# Compounds identified in raw cucumber (Cucumis sativus)

Raw cucumber was extracted with ethanol and analysed by reverse-phase liquid chromatography with tandem mass spectrometry in positive ion mode. Compounds were named by matching fragment spectra to reference libraries.

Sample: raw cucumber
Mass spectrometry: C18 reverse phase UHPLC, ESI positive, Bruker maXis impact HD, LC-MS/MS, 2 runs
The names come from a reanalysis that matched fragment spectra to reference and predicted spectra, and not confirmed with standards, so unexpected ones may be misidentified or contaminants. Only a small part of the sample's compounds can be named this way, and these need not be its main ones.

| compound | runs found in |
| --- | --- |
| Tryptophan | 2/2 |
| Tyrosine | 2/2 |
| N6-Succinyladenosine | 1/2 |
| Phenylalanine | 1/2 |
| Riboflavin | 1/2 |

The matches are widespread primary metabolites, including aromatic amino acids and riboflavin (vitamin B2), and none is specific to cucumber.